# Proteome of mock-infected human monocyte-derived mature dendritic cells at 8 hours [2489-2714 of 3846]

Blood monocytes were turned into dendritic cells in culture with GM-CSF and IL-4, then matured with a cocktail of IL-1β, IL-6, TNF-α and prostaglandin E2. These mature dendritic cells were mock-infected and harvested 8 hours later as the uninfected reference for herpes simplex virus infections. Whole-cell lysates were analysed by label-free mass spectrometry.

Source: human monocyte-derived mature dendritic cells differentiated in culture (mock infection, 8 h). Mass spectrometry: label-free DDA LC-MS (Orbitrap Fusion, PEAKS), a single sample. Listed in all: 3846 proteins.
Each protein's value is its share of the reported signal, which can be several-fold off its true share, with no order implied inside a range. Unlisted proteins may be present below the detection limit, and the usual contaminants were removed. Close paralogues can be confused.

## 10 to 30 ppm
gene name	accession	protein name
ABCF2	Q9UG63	ATP-binding cassette sub-family F member 2
ACBD5	B7Z2R7	Acyl-CoA-binding domain-containing protein 5
ACO1	P21399	Cytoplasmic aconitate hydratase
ACY1	A0A1B0GU86	Aminoacylase
ADAR	P55265	Double-stranded RNA-specific adenosine deaminase
ADI1	Q9BV57	Acireductone dioxygenase
AKAP8	O43823	A-kinase anchor protein 8
ALAS1	P13196	5-aminolevulinate synthase, non-specific, mitochondrial
ALG5	Q9Y673	Dolichyl-phosphate beta-glucosyltransferase
APOBEC3C	Q9NRW3	DNA dC->dU-editing enzyme APOBEC-3C
APOBEC3G	Q9HC16	DNA dC->dU-editing enzyme APOBEC-3G
ARAF	P10398	Serine/threonine-protein kinase A-Raf
ARHGAP26	Q9UNA1	Rho GTPase-activating protein 26
ARL3	P36405	ADP-ribosylation factor-like protein 3
ARPC1A	Q92747	Actin-related protein 2/3 complex subunit 1A
ASNS	P08243	Asparagine synthetase [glutamine-hydrolyzing]
ATG4B	Q9Y4P1	Cysteine protease ATG4B
ATG5	Q9H1Y0	Autophagy protein 5
ATP6AP2	A0A1B0GVC7	Renin receptor
ATXN3	P54252	Ataxin-3
AUP1	Q9Y679	Lipid droplet-regulating VLDL assembly factor AUP1
BAG5	Q9UL15	BAG family molecular chaperone regulator 5
BCL2L13	Q9BXK5	Bcl-2-like protein 13
BECN1	Q14457	Beclin-1
BICD2	Q8TD16	Protein bicaudal D homolog 2
BIRC3	Q13489	Baculoviral IAP repeat-containing protein 3
BLOC1S2	Q6QNY1	Biogenesis of lysosome-related organelles complex 1 subunit 2
BORCS7-ASMT	A0A0B4J1R7	BORCS7-ASMT readthrough (NMD candidate)
BRAF	H7C560	Serine/threonine-protein kinase B-raf
C18orf8	K7ENL9	Regulator of MON1-CCZ1
C8orf82	Q6P1X6	UPF0598 protein C8orf82
CCAR1	Q8IX12	Cell division cycle and apoptosis regulator protein 1
CD33	P20138	Myeloid cell surface antigen CD33
CD80	P33681	T-lymphocyte activation antigen CD80
CDK5	Q00535	Cyclin-dependent kinase 5
CEP135	Q66GS9	Centrosomal protein of 135 kDa
CGN	Q9P2M7	Cingulin
CHERP	J3QK89	Calcium homeostasis endoplasmic reticulum protein
CHUK	O15111	Inhibitor of nuclear factor kappa-B kinase subunit alpha
CLIC6	Q96NY7	Chloride intracellular channel protein 6
CLPX	O76031	ATP-dependent clpX-like chaperone, mitochondrial
CNOT2	F8VV52	CCR4-NOT transcription complex subunit 2
CNOT7	Q9UIV1	CCR4-NOT transcription complex subunit 7
COPS7A	Q9UBW8	COP9 signalosome complex subunit 7a
CPSF1	Q10570	Cleavage and polyadenylation specificity factor subunit 1
CPSF3	Q9UKF6	Cleavage and polyadenylation specificity factor subunit 3
DAGLB	E7ET49	Sn1-specific diacylglycerol lipase beta
DCAF7	P61962	DDB1- and CUL4-associated factor 7
DDB2	Q92466	DNA damage-binding protein 2
DDX19B	Q9UMR2	ATP-dependent RNA helicase DDX19B
DDX41	Q9UJV9	Probable ATP-dependent RNA helicase DDX41
DENR	O43583	Density-regulated protein
DFFA	O00273	DNA fragmentation factor subunit alpha
DHRS9	Q9BPW9	Dehydrogenase/reductase SDR family member 9
DMXL1	F5H269	DmX-like protein 1
DNAH5	Q8TE73	Dynein axonemal heavy chain 5
DNAJC21	Q5F1R6	DnaJ homolog subfamily C member 21
DOK1	Q99704	Docking protein 1
DUT	P33316	Deoxyuridine 5'-triphosphate nucleotidohydrolase, mitochondrial
ELOVL1	Q9BW60	Very long chain fatty acid elongase 1
EMC3	Q9P0I2	ER membrane protein complex subunit 3
ENDOG	Q14249	Endonuclease G, mitochondrial
ERI3	H0Y4B0	ERI1 exoribonuclease 3
ERMP1	Q7Z2K6	Endoplasmic reticulum metallopeptidase 1
ETV3	P41162	ETS translocation variant 3
FBL	P22087	rRNA 2'-O-methyltransferase fibrillarin
FHIP2A	Q5W0V3	FHF complex subunit HOOK interacting protein 2A
FLOT1	O75955	Flotillin-1
GFUS	Q13630	GDP-L-fucose synthase
GNL1	P36915	Guanine nucleotide-binding protein-like 1
GOLPH3	Q9H4A6	Golgi phosphoprotein 3
GPHN	H0YJ30	Gephyrin
GRK3	P35626	G protein-coupled receptor kinase 3
GSK3A	P49840	Glycogen synthase kinase-3 alpha
GSK3B	P49841	Glycogen synthase kinase-3 beta
GSTT1	P30711	Glutathione S-transferase theta-1
GYS1	P13807	Glycogen [starch] synthase, muscle
H2AC20	Q16777	Histone H2A type 2-C
H2BC26	Q8N257	Histone H2B type 3-B
HACD3	Q9P035	Very-long-chain (3R)-3-hydroxyacyl-CoA dehydratase 3
HEATR5B	Q9P2D3	HEAT repeat-containing protein 5B
HECTD3	Q5T447	E3 ubiquitin-protein ligase HECTD3
HINT3	Q9NQE9	Adenosine 5'-monophosphoramidase HINT3
HOOK3	Q86VS8	Protein Hook homolog 3
HSBP1	O75506	Heat shock factor-binding protein 1
IFT25	Q9Y547	Intraflagellar transport protein 25 homolog
IK	Q13123	Protein Red
INPP5K	Q9BT40	Inositol polyphosphate 5-phosphatase K
ITSN2	A0A087WVF7	Intersectin-2
JMJD6	K7EJU9	Bifunctional arginine demethylase and lysyl-hydroxylase JMJD6
JUND	P17535	Transcription factor JunD
KDM1A	O60341	Lysine-specific histone demethylase 1A
KDM3B	Q7LBC6	Lysine-specific demethylase 3B
KIAA0930	Q6ICG6	Uncharacterized protein KIAA0930
KPNA2	P52292	Importin subunit alpha-1
LACTB2	Q53H82	Endoribonuclease LACTB2
LARP7	Q4G0J3	La-related protein 7
LDHAL6A	A0A087WUM2	L-lactate dehydrogenase
LGMN	Q99538	Legumain
LIMCH1	Q9UPQ0	LIM and calponin homology domains-containing protein 1
LIMD2	Q9BT23	LIM domain-containing protein 2
LMF2	Q9BU23	Lipase maturation factor 2
LPGAT1	Q92604	Acyl-CoA:lysophosphatidylglycerol acyltransferase 1
LRRFIP2	Q9Y608	Leucine-rich repeat flightless-interacting protein 2
LYAR	Q9NX58	Cell growth-regulating nucleolar protein
LYPD3	O95274	Ly6/PLAUR domain-containing protein 3
MAN2B2	H0YA68	Alpha-mannosidase
MAP3K7	O43318	Mitogen-activated protein kinase kinase kinase 7
MAPK3	P27361	Mitogen-activated protein kinase 3
MAPKAPK2	P49137	MAP kinase-activated protein kinase 2
MCM2	H0Y8E6	DNA helicase
MCM5	B1AHB1	DNA helicase
MECP2	P51608	Methyl-CpG-binding protein 2
METAP2	P50579	Methionine aminopeptidase 2
MGAT1	P26572	Alpha-1,3-mannosyl-glycoprotein 2-beta-N-acetylglucosaminyltransferase
MLEC	Q14165	Malectin
MPI	P34949	Mannose-6-phosphate isomerase
MRE11	F8W7U8	Double-strand break repair protein MRE11
MRI1	Q9BV20	Methylthioribose-1-phosphate isomerase
MROH1	E9PHY8	Maestro heat-like repeat-containing protein family member 1
MRPS30	Q9NP92	Large ribosomal subunit protein mL65
MRPS35	P82673	Small ribosomal subunit protein mS35
MTHFR	P42898	Methylenetetrahydrofolate reductase (NADPH)
MTMR6	Q9Y217	Phosphatidylinositol-3,5-bisphosphate 3-phosphatase MTMR6
MTX1	Q13505	Metaxin-1
MYH6	P13533	Myosin-6
NAA25	Q14CX7	N-alpha-acetyltransferase 25, NatB auxiliary subunit
NCOA3	Q9Y6Q9	Nuclear receptor coactivator 3
NCS1	P62166	Neuronal calcium sensor 1
NDUFA6	P56556	NADH dehydrogenase [ubiquinone] 1 alpha subcomplex subunit 6
NEFH	P12036	Neurofilament heavy polypeptide
NOP9	Q86U38	Nucleolar protein 9
NOTCH2	Q04721	Neurogenic locus notch homolog protein 2
NRDC	O43847	Nardilysin
NUP160	Q12769	Nuclear pore complex protein Nup160
NUP210	Q8TEM1	Nuclear pore membrane glycoprotein 210
NUP54	Q7Z3B4	Nucleoporin p54
OAS3	Q9Y6K5	2'-5'-oligoadenylate synthase 3
OTULINL	Q9NUU6	Inactive ubiquitin thioesterase OTULINL
OXA1L	S4R3Q9	Mitochondrial inner membrane protein OXA1L
PALM2AKAP2	Q9Y2D5	PALM2-AKAP2 fusion protein
PARP1	P09874	Poly [ADP-ribose] polymerase 1
PDPR	Q8NCN5	Pyruvate dehydrogenase phosphatase regulatory subunit, mitochondrial
PGGT1B	P53609	Geranylgeranyl transferase type-1 subunit beta
PIK3C3	A8MYT4	Phosphatidylinositol 3-kinase
PIK3CG	P48736	Phosphatidylinositol 4,5-bisphosphate 3-kinase catalytic subunit gamma isoform
PLCB3	Q01970	1-phosphatidylinositol 4,5-bisphosphate phosphodiesterase beta-3
PLOD1	Q02809	Procollagen-lysine,2-oxoglutarate 5-dioxygenase 1
PLSCR1	C9J7K9	Phospholipid scramblase
PNKD	Q8N490	Probable thioesterase PNKD
POLG	P54098	DNA polymerase subunit gamma-1
POLR2B	C9J2Y9	DNA-directed RNA polymerase subunit beta
POLR2E	A0A087WVZ9	DNA-directed RNA polymerases I II and III subunit RPABC1
PPFIA1	Q13136	Liprin-alpha-1
PPID	Q08752	Peptidyl-prolyl cis-trans isomerase D
PPME1	Q9Y570	Protein phosphatase methylesterase 1
PPP1R11	O60927	E3 ubiquitin-protein ligase PPP1R11
PPP4R2	Q9NY27	Serine/threonine-protein phosphatase 4 regulatory subunit 2
PSME4	Q14997	Proteasome activator complex subunit 4
PSTPIP2	Q9H939	Proline-serine-threonine phosphatase-interacting protein 2
RAB6C	Q9H0N0	Ras-related protein Rab-6C
RABGAP1L	Q5R372	Rab GTPase-activating protein 1-like
RABGEF1	E9PFK9	Rab5 GDP/GTP exchange factor
RAP2A	P10114	Ras-related protein Rap-2a
RBBP9	O75884	Serine hydrolase RBBP9
RBM17	Q96I25	Splicing factor 45
RBM26	Q5T8P6	RNA-binding protein 26
RBM42	K7EP90	RNA-binding protein 42
RBM7	J3KPD3	RNA binding motif protein 7 isoform CRA_c
RENBP	A6NKZ2	N-acylglucosamine 2-epimerase
RPAP3	Q9H6T3	RNA polymerase II-associated protein 3
RPIA	P49247	Ribose-5-phosphate isomerase
RTF1	Q92541	RNA polymerase-associated protein RTF1 homolog
RTF2	Q9BY42	Replication termination factor 2
RYBP	Q8N488	RING1 and YY1-binding protein
SAP18	H7BZW6	Histone deacetylase complex subunit SAP18
SART1	O43290	U4/U6.U5 tri-snRNP-associated protein 1
SCAF4	O95104	SR-related and CTD-associated factor 4
SCIN	Q9Y6U3	Scinderin
SH3GLB2	B7ZC38	Endophilin-B2
SLAIN2	Q9P270	SLAIN motif-containing protein 2
SLC25A13	Q9UJS0	Electrogenic aspartate/glutamate antiporter SLC25A13, mitochondrial
SLC27A1	Q6PCB7	Long-chain fatty acid transport protein 1
SLC4A1AP	Q9BWU0	Kanadaptin
SLC4A7	A0A0A0MST8	Anion exchange protein
SMARCA2	P51531	SWI/SNF-related matrix-associated actin-dependent regulator of chromatin subfamily A member 2
SMARCC1	Q92922	SWI/SNF complex subunit SMARCC1
SMNDC1	O75940	Survival of motor neuron-related-splicing factor 30
SNAP23	O00161	Synaptosomal-associated protein 23
STAT2	P52630	Signal transducer and activator of transcription 2
STRN3	Q13033	Striatin-3
SULT1A3	P0DMM9	Sulfotransferase 1A3
TACC1	O75410	Transforming acidic coiled-coil-containing protein 1
TBC1D10B	Q4KMP7	TBC1 domain family member 10B
TBC1D8	O95759	TBC1 domain family member 8
TCF25	Q9BQ70	Ribosome quality control complex subunit TCF25
THUMPD1	Q9NXG2	THUMP domain-containing protein 1
TIAM1	Q13009	Rho guanine nucleotide exchange factor TIAM1
TIMMDC1	Q9NPL8	Complex I assembly factor TIMMDC1, mitochondrial
TM6SF1	Q9BZW5	Transmembrane 6 superfamily member 1
TMEM41A	Q96HV5	Transmembrane protein 41A
TNKS1BP1	Q9C0C2	182 kDa tankyrase-1-binding protein
TOP2B	E9PCY5	DNA topoisomerase 2
TRABD	Q9H4I3	TraB domain-containing protein
TRAPPC1	Q9Y5R8	Trafficking protein particle complex subunit 1
TRAPPC10	P48553	Trafficking protein particle complex subunit 10
TRAPPC11	Q7Z392	Trafficking protein particle complex subunit 11
TRAPPC4	E9PQE8	Trafficking protein particle complex subunit 4
TRAPPC6B	Q86SZ2	Trafficking protein particle complex subunit 6B
TRMT10C	Q7L0Y3	tRNA methyltransferase 10 homolog C
TUBGCP2	Q9BSJ2	Gamma-tubulin complex component 2
UBL4A	P11441	Ubiquitin-like protein 4A
UBXN7	O94888	UBX domain-containing protein 7
VCPIP1	Q96JH7	Deubiquitinating protein VCPIP1
VPS33B	Q9H267	Vacuolar protein sorting-associated protein 33B
VPS35L	Q7Z3J2	VPS35 endosomal protein-sorting factor-like
VPS37A	Q8NEZ2	Vacuolar protein sorting-associated protein 37A
VPS39	Q96JC1	Vam6/Vps39-like protein
WASHC2A	E7ESD2	WASH complex subunit 2A
WBP11	Q9Y2W2	WW domain-binding protein 11
WDR82	Q6UXN9	WD repeat-containing protein 82
XPO4	F2Z2X4	Exportin-4
XPOT	O43592	Exportin-T
YTHDF2	Q9Y5A9	YTH domain-containing family protein 2
ZFR	Q96KR1	Zinc finger RNA-binding protein
ZNF326	Q5BKZ1	DBIRD complex subunit ZNF326